# Proteins in extracellular vesicles released by human MRC-5 fetal lung fibroblasts (1 to 207 of 829)

MRC-5 is a normal human fibroblast strain derived from fetal lung tissue. Exosomes were collected from the culture supernatant of MRC-5 cells grown in exosome-depleted complete medium. They were isolated by differential centrifugation, 0.22 µm filtration and ultracentrifugation at 110,000 g. In the source study these vesicles served as a comparison for exosomes from umbilical-cord mesenchymal stem cells tested in a mouse model of acute lung injury.

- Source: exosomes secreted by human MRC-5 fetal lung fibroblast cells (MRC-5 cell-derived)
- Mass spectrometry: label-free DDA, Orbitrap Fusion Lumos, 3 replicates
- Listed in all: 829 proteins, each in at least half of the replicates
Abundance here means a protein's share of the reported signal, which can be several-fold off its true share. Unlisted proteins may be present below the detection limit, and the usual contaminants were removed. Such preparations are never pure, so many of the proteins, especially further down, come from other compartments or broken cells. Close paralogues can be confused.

- FN1 – Fibronectin	16%, annotated in: secreted and extracellular space
- COL12A1 – Collagen alpha-1(XII) chain	5.3%, annotated in: secreted and extracellular space
- MFGE8 – Lactadherin	4.6%, annotated in: membrane and secreted
- STOM – Stomatin	3%, annotated in: cell membrane and cytoplasm
- COL6A3 – Collagen alpha-3(VI) chain	2.6%, annotated in: secreted and extracellular space
- ANXA2 – Annexin A2	2.6%, annotated in: secreted and extracellular space
- COL1A1 – Collagen alpha-1(I) chain	2.4%, annotated in: secreted and extracellular space
- H4C1 – Histone H4	2.1%, annotated in: nucleus and chromosome
- THBS1 – Thrombospondin-1	1.9%, annotated in: secreted and cell surface
- ACTG1 – Actin, cytoplasmic 2	1.8%, annotated in: cytoplasm and cytoskeleton
- ANXA6 – Annexin A6	1.4%, annotated in: cytoplasm and melanosome
- EDIL3 – EGF-like repeat and discoidin I-like domain-containing protein 3	1.3%, annotated in: secreted
- PTK7 – Inactive tyrosine-protein kinase 7	1.2%, annotated in: membrane and cell junction
- C3 – Complement C3	1.1%, annotated in: secreted and cell surface
- ANXA5 – Annexin A5	1.1%
- COL1A2 – Collagen alpha-2(I) chain	1%, annotated in: secreted and extracellular space
- TNC – Tenascin	1%, annotated in: secreted and extracellular space
- HSPG2 – Basement membrane-specific heparan sulfate proteoglycan core protein	1%, annotated in: secreted and extracellular space
- CD44 – CD44 antigen	0.93%, annotated in: cell membrane and cell projection
- ATP5F1A – ATP synthase F(1) complex subunit alpha, mitochondrial	0.93%, annotated in: mitochondrion and cell membrane
- ATP5F1B – ATP synthase F(1) complex subunit beta, mitochondrial	0.92%, annotated in: mitochondrion
- EEF1A1 – Elongation factor 1-alpha 1	0.92%, annotated in: cytoplasm and nucleus
- ACTA2 – Actin, aortic smooth muscle	0.88%, annotated in: cytoplasm and cytoskeleton
- ITGB1 – Integrin beta-1	0.83%, annotated in: cell membrane and cell projection
- CTNND1 – Catenin delta-1	0.78%, annotated in: cell junction and adherens junction
- APOE – Apolipoprotein E	0.66%, annotated in: secreted and extracellular space
- COL6A1 – Collagen alpha-1(VI) chain	0.63%, annotated in: secreted and extracellular space
- GAPDH – Glyceraldehyde-3-phosphate dehydrogenase	0.61%, annotated in: cytoplasm and cytosol
- APOD – Apolipoprotein D	0.58%, annotated in: secreted
- NT5E – 5'-nucleotidase	0.53%, annotated in: cell membrane
- MSN – Moesin	0.51%, annotated in: cell membrane and cytoplasm
- ACOX1 – Peroxisomal acyl-coenzyme A oxidase 1	0.51%, annotated in: peroxisome
- YWHAZ – 14-3-3 protein zeta/delta	0.49%, annotated in: cytoplasm and melanosome
- UBA52 – Ubiquitin-ribosomal protein eL40 fusion protein	0.47%, annotated in: cytoplasm and nucleus
- ITGA2 – Integrin alpha-2	0.46%, annotated in: membrane
- H3C1 – Histone H3.1	0.45%, annotated in: nucleus and chromosome
- PKM – Pyruvate kinase PKM	0.45%, annotated in: cytoplasm and nucleus
- SLC31A1 – High affinity copper uptake protein 1	0.44%, annotated in: cell membrane and early endosome membrane
- FARP1 – FERM, ARHGEF and pleckstrin domain-containing protein 1	0.44%, annotated in: cell membrane and synapse
- CLTC – Clathrin heavy chain 1	0.4%, annotated in: cytoplasmic vesicle membrane and membrane
- HSPA5 – Endoplasmic reticulum chaperone BiP	0.39%, annotated in: endoplasmic reticulum and melanosome
- COL6A2 – Collagen alpha-2(VI) chain	0.38%, annotated in: secreted and extracellular space
- MVP – Major vault protein	0.38%, annotated in: cytoplasm and nucleus
- GSN – Gelsolin	0.37%, annotated in: cytoplasm and cytoskeleton
- AGRN – Agrin	0.37%, annotated in: secreted and extracellular space
- HSPA8 – Heat shock cognate 71 kDa protein	0.37%, annotated in: cytoplasm and melanosome
- SERPINF1 – Pigment epithelium-derived factor	0.35%, annotated in: secreted and melanosome
- AHCY – Adenosylhomocysteinase	0.34%, annotated in: cytoplasm and melanosome
- LAMB1 – Laminin subunit beta-1	0.33%, annotated in: secreted and extracellular space
- MYH9 – Myosin-9	0.33%, annotated in: cytoplasm and cytoskeleton
- ENO1 – Alpha-enolase	0.31%, annotated in: cytoplasm and cell membrane
- ANXA1 – Annexin A1	0.31%, annotated in: nucleus and cytoplasm
- NID2 – Nidogen-2	0.29%, annotated in: secreted and extracellular space
- ALDOA – Fructose-bisphosphate aldolase A	0.28%, annotated in: cytoplasm and myofibril
- LAMC1 – Laminin subunit gamma-1	0.27%, annotated in: secreted and extracellular space
- SLC3A2 – Amino acid transporter heavy chain SLC3A2	0.27%, annotated in: apical cell membrane and cell membrane
- ALDOB – Fructose-bisphosphate aldolase B	0.26%, annotated in: cytoplasm and cytosol
- ASS1 – Argininosuccinate synthase	0.26%, annotated in: cytoplasm and cytosol
- COL3A1 – Collagen alpha-1(III) chain	0.26%, annotated in: secreted and extracellular space
- CD59 – CD59 glycoprotein	0.26%, annotated in: cell membrane and secreted
- GLUD1 – Glutamate dehydrogenase 1, mitochondrial	0.25%, annotated in: mitochondrion and endoplasmic reticulum
- GOT2 – Aspartate aminotransferase, mitochondrial	0.25%, annotated in: mitochondrion and cell membrane
- NID1 – Nidogen-1	0.25%, annotated in: secreted and extracellular space
- DPP4 – Dipeptidyl peptidase 4	0.25%, annotated in: secreted and cell membrane
- COL18A1 – Collagen alpha-1(XVIII) chain	0.24%, annotated in: secreted and extracellular space
- CYB5A – Cytochrome b5	0.24%, annotated in: endoplasmic reticulum and microsome membrane
- ATP1A1 – Sodium/potassium-transporting ATPase subunit alpha-1	0.24%, annotated in: cell membrane and basolateral cell membrane
- CLIC4 – Chloride intracellular channel protein 4	0.23%, annotated in: cytoplasm and cytoskeleton
- P4HB – Protein disulfide-isomerase	0.23%, annotated in: endoplasmic reticulum and melanosome
- RTN4 – Reticulon-4	0.23%, annotated in: endoplasmic reticulum and cell membrane
- PRDX1 – Peroxiredoxin-1	0.22%, annotated in: cytoplasm and melanosome
- CA3 – Carbonic anhydrase 3	0.22%, annotated in: cytoplasm
- TGFBI – Transforming growth factor-beta-induced protein ig-h3	0.22%, annotated in: secreted and extracellular space
- FLNC – Filamin-C	0.21%, annotated in: cytoplasm and membrane
- LAMA4 – Laminin subunit alpha-4	0.21%, annotated in: secreted and extracellular space
- PFN1 – Profilin-1	0.2%, annotated in: cytoplasm and cytoskeleton
- FBLN1 – Fibulin-1	0.2%, annotated in: secreted and extracellular space
- LGALS1 – Galectin-1	0.2%, annotated in: secreted and extracellular space
- SPARC – SPARC	0.2%, annotated in: secreted and extracellular space
- EEF2 – Elongation factor 2	0.2%, annotated in: cytoplasm and nucleus
- SLC1A5 – Neutral amino acid transporter B(0)	0.19%, annotated in: cell membrane and melanosome
- LDHA – L-lactate dehydrogenase A chain	0.19%, annotated in: cytoplasm
- YWHAE – 14-3-3 protein epsilon	0.19%, annotated in: nucleus and cytoplasm
- CALM3 – Calmodulin-3	0.18%, annotated in: cytoplasm and cytoskeleton
- SERPING1 – Plasma protease C1 inhibitor	0.17%, annotated in: secreted
- ANPEP – Aminopeptidase N	0.17%, annotated in: cell membrane
- CANX – Calnexin	0.17%, annotated in: endoplasmic reticulum and mitochondrion
- MME – Neprilysin	0.17%, annotated in: cell membrane
- LOXL2 – Lysyl oxidase homolog 2	0.16%, annotated in: secreted and extracellular space
- TLN1 – Talin-1	0.16%, annotated in: cell projection and ruffle membrane
- CLIC1 – Chloride intracellular channel protein 1	0.16%, annotated in: nucleus and cytoplasm
- CD81 – CD81 antigen	0.16%, annotated in: cell membrane and basolateral cell membrane
- BSG – Basigin	0.16%, annotated in: melanosome and cell membrane
- ALDH2 – Aldehyde dehydrogenase, mitochondrial	0.15%, annotated in: mitochondrion
- VCL – Vinculin	0.15%, annotated in: cell membrane and cell junction
- GSTA5 – Glutathione S-transferase A5	0.15%, annotated in: cytoplasm
- SLC25A4 – ADP/ATP translocase 1	0.15%, annotated in: mitochondrion and membrane
- BASP1 – Brain acid soluble protein 1	0.15%, annotated in: cell membrane and cell projection
- HSP90B1 – Endoplasmin	0.15%, annotated in: endoplasmic reticulum and sarcoplasmic reticulum lumen
- AFM – Afamin	0.14%, annotated in: secreted
- ITGA1 – Integrin alpha-1	0.14%, annotated in: membrane
- MDH2 – Malate dehydrogenase, mitochondrial	0.14%, annotated in: mitochondrion
- OTC – Ornithine transcarbamylase, mitochondrial	0.14%, annotated in: mitochondrion
- PDCD6IP – Programmed cell death 6-interacting protein	0.14%, annotated in: cytoplasm and cytosol
- GSTM5 – Glutathione S-transferase Mu 5	0.14%, annotated in: cytoplasm
- HGFAC – Hepatocyte growth factor activator serine protease	0.14%, annotated in: secreted
- CD9 – CD9 antigen	0.14%, annotated in: cell membrane and membrane
- NDUFA4 – Cytochrome c oxidase subunit NDUFA4	0.14%, annotated in: mitochondrion
- B2M – Beta-2-microglobulin	0.13%, annotated in: secreted and cell surface
- HM13 – Signal peptide peptidase	0.13%, annotated in: endoplasmic reticulum and membrane
- HSP90AB1 – Heat shock protein HSP 90-beta	0.13%, annotated in: cytoplasm and melanosome
- CAV1 – Caveolin-1	0.13%, annotated in: Golgi and cell membrane
- SLC25A5 – ADP/ATP translocase 2	0.13%, annotated in: mitochondrion and membrane
- RELN – Reelin	0.13%, annotated in: secreted and extracellular space
- PXDN – Peroxidasin homolog	0.13%, annotated in: secreted and extracellular space
- EHD2 – EH domain-containing protein 2	0.12%, annotated in: cell membrane and membrane
- LDHB – L-lactate dehydrogenase B chain	0.12%, annotated in: cytoplasm and mitochondrion
- SCP2 – Sterol carrier protein 2	0.12%, annotated in: peroxisome and cytoplasm
- BHMT – Betaine--homocysteine S-methyltransferase 1	0.12%, annotated in: cytoplasm and cytosol
- EIF4A1 – Eukaryotic initiation factor 4A-I	0.12%, annotated in: cytoplasm and perinuclear region
- CFL1 – Cofilin-1	0.12%, annotated in: nucleus and cytoplasm
- WDR1 – WD repeat-containing protein 1	0.12%, annotated in: cytoplasm and cytoskeleton
- HSPD1 – 60 kDa heat shock protein, mitochondrial	0.12%, annotated in: mitochondrion
- ADH1C – Alcohol dehydrogenase 1C	0.12%, annotated in: cytoplasm
- S100A11 – Protein S100-A11	0.11%, annotated in: cytoplasm and nucleus
- SERPINE1 – Plasminogen activator inhibitor 1	0.11%, annotated in: secreted
- PCOLCE – Procollagen C-endopeptidase enhancer 1	0.11%, annotated in: secreted
- PPIA – Peptidyl-prolyl cis-trans isomerase A	0.11%, annotated in: cytoplasm and secreted
- HMGCS2 – Hydroxymethylglutaryl-CoA synthase, mitochondrial	0.11%, annotated in: mitochondrion
- SERPINA6 – Corticosteroid-binding globulin	0.11%, annotated in: secreted
- VIM – Vimentin	0.11%, annotated in: cytoplasm and cytoskeleton
- HSPA1B – Heat shock 70 kDa protein 1B	0.11%, annotated in: cytoplasm and cytoskeleton
- PRDX6 – Peroxiredoxin-6	0.11%, annotated in: cytoplasm and lysosome
- CAT – Catalase	0.11%, annotated in: peroxisome
- LUM – Lumican	0.11%, annotated in: secreted and extracellular space
- PEPD – Xaa-Pro dipeptidase	0.11%
- MYH6 – Myosin-6	0.1%, annotated in: cytoplasm and myofibril
- THY1 – Thy-1 membrane glycoprotein	0.1%, annotated in: cell membrane
- S100A6 – Protein S100-A6	0.1%, annotated in: nucleus and cytoplasm
- ITGA5 – Integrin alpha-5	0.1%, annotated in: cell membrane and cell junction
- GNAI2 – Guanine nucleotide-binding protein G(i) subunit alpha-2	0.099%, annotated in: cytoplasm and cytoskeleton
- CLDN11 – Claudin-11	0.099%, annotated in: cell junction and tight junction
- EPB41L2 – Band 4.1-like protein 2	0.098%, annotated in: cytoplasm and cytoskeleton
- PGRMC1 – Membrane-associated progesterone receptor component 1	0.095%, annotated in: microsome membrane and smooth endoplasmic reticulum membrane
- RHOC – Rho-related GTP-binding protein RhoC	0.095%, annotated in: cell membrane and cleavage furrow
- RAN – GTP-binding nuclear protein Ran	0.092%, annotated in: nucleus and cytoplasm
- CD63 – CD63 antigen	0.092%, annotated in: cell membrane and lysosome
- HADHB – Trifunctional enzyme subunit beta, mitochondrial	0.091%, annotated in: mitochondrion and endoplasmic reticulum
- PPIB – Peptidyl-prolyl cis-trans isomerase B	0.091%, annotated in: virion and endoplasmic reticulum
- RAB11A – Ras-related protein Rab-11A	0.091%, annotated in: cell membrane and endosome membrane
- AKR1C1 – Aldo-keto reductase family 1 member C1	0.09%, annotated in: cytoplasm and cytosol
- RPL3 – Large ribosomal subunit protein uL3	0.09%, annotated in: nucleus and nucleolus
- VPS28 – Vacuolar protein sorting-associated protein 28 homolog	0.09%, annotated in: cell membrane and late endosome membrane
- HSP90AA1 – Heat shock protein HSP 90-alpha	0.089%, annotated in: nucleus and cytoplasm
- VCP – Transitional endoplasmic reticulum ATPase	0.088%, annotated in: cytoplasm and cytosol
- PC – Pyruvate carboxylase, mitochondrial	0.087%, annotated in: mitochondrion
- NME2 – Nucleoside diphosphate kinase B	0.086%, annotated in: cytoplasm and cell projection
- MGST1 – Microsomal glutathione S-transferase 1	0.086%, annotated in: endoplasmic reticulum and mitochondrion
- PGK1 – Phosphoglycerate kinase 1	0.086%, annotated in: cytoplasm and cytosol
- SDCBP – Syntenin-1	0.082%, annotated in: cell junction and focal adhesion
- SLC2A1 – Solute carrier family 2, facilitated glucose transporter member 1	0.082%, annotated in: cell membrane and melanosome
- ATP2B4 – Plasma membrane calcium-transporting ATPase 4	0.081%, annotated in: cell membrane and cell projection
- PGLYRP2 – N-acetylmuramoyl-L-alanine amidase	0.081%, annotated in: secreted and membrane
- CSAD – Cysteine sulfinic acid decarboxylase	0.08%
- ANXA4 – Annexin A4	0.08%, annotated in: zymogen granule membrane
- POSTN – Periostin	0.079%, annotated in: Golgi and secreted
- ITGAV – Integrin alpha-V	0.079%, annotated in: cell membrane and cell junction
- TPI1 – Triosephosphate isomerase	0.079%, annotated in: cytoplasm
- ARF3 – ADP-ribosylation factor 3	0.077%, annotated in: Golgi and cytoplasm
- CTNNA1 – Catenin alpha-1	0.076%, annotated in: cytoplasm and cytoskeleton
- ITGA3 – Integrin alpha-3	0.076%, annotated in: cell membrane and cell projection
- LAMA5 – Laminin subunit alpha-5	0.076%, annotated in: secreted and extracellular space
- TAGLN – Transgelin	0.075%, annotated in: cytoplasm
- F10 – Coagulation factor X	0.074%, annotated in: secreted
- RAB5C – Ras-related protein Rab-5C	0.073%, annotated in: cell membrane and early endosome membrane
- RPL15 – Large ribosomal subunit protein eL15	0.073%, annotated in: cytoplasm
- IGFBP5 – Insulin-like growth factor-binding protein 5	0.071%, annotated in: secreted and cytoplasm
- PHB2 – Prohibitin-2	0.07%, annotated in: mitochondrion and cytoplasm
- RAB7A – Ras-related protein Rab-7a	0.068%, annotated in: cytoplasmic vesicle and phagosome membrane
- F3 – Tissue factor	0.068%, annotated in: membrane and secreted
- ETFA – Electron transfer flavoprotein subunit alpha, mitochondrial	0.067%, annotated in: mitochondrion
- KRT8 – Keratin, type II cytoskeletal 8	0.067%, annotated in: cytoplasm and nucleus
- ATP2A2 – Sarcoplasmic/endoplasmic reticulum calcium ATPase 2	0.067%, annotated in: endoplasmic reticulum and sarcoplasmic reticulum membrane
- PDIA3 – Protein disulfide-isomerase A3	0.067%, annotated in: endoplasmic reticulum and melanosome
- H1-0 – Histone H1.0	0.067%, annotated in: nucleus and chromosome
- PGM1 – Phosphoglucomutase-1	0.066%, annotated in: cytoplasm
- MYO1C – Unconventional myosin-Ic	0.066%, annotated in: cytoplasm and nucleus
- LGALS3BP – Galectin-3-binding protein	0.064%, annotated in: secreted and extracellular space
- AHNAK – Neuroblast differentiation-associated protein AHNAK	0.064%, annotated in: nucleus
- RPS8 – Small ribosomal subunit protein eS8	0.064%, annotated in: cytoplasm and membrane
- H1-5 – Histone H1.5	0.063%, annotated in: nucleus and chromosome
- MYL2 – Myosin regulatory light chain 2, ventricular/cardiac muscle isoform	0.063%, annotated in: cytoplasm and myofibril
- RPS3 – Small ribosomal subunit protein uS3	0.063%, annotated in: cytoplasm and nucleus
- SFRP1 – Secreted frizzled-related protein 1	0.062%, annotated in: secreted
- FLNA – Filamin-A	0.062%, annotated in: cytoplasm and cell cortex
- PARVA – Alpha-parvin	0.06%, annotated in: cell junction and focal adhesion
- VASN – Vasorin	0.06%, annotated in: membrane and secreted
- TIMP1 – Metalloproteinase inhibitor 1	0.06%, annotated in: secreted
- TUBB – Tubulin beta chain	0.058%, annotated in: cytoplasm and cytoskeleton
- EPHA2 – Ephrin type-A receptor 2	0.058%, annotated in: cell membrane and cell projection
- ANXA11 – Annexin A11	0.057%, annotated in: cytoplasm and melanosome
- SERPINH1 – Serpin H1	0.057%, annotated in: endoplasmic reticulum
- CLEC3B – Tetranectin	0.057%, annotated in: secreted
- LRG1 – Leucine-rich alpha-2-glycoprotein	0.057%, annotated in: secreted
- PYGL – Glycogen phosphorylase, liver form	0.056%, annotated in: cytoplasm and cytosol
- FASN – Fatty acid synthase	0.056%, annotated in: cytoplasm and melanosome
- EHD1 – EH domain-containing protein 1	0.055%, annotated in: recycling endosome membrane and early endosome membrane

Secreted extracellular matrix proteins lead the list, including fibronectin, collagens I, VI and XII, tenascin, thrombospondin-1 and perlecan. Alongside them sit typical vesicle proteins such as lactadherin, stomatin, annexins A2, A5 and A6, CD44 and integrin beta-1. Ultracentrifuged pellets co-sediment matrix material and protein aggregates, and the cells were grown in serum-containing medium, so not every protein listed is necessarily carried inside vesicles.